LOC679894, Similar to THO complex subunit 2 (Tho2) in Rattus norvegicus

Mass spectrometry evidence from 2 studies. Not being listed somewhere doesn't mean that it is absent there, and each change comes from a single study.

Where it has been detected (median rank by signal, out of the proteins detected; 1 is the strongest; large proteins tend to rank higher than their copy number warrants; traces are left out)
spermatids — #2100 of 4200 (1 study)
spermatocytes — #2100 of 4300 (1 study)
cardiomyocytes — #2500 of 5500 (1 study)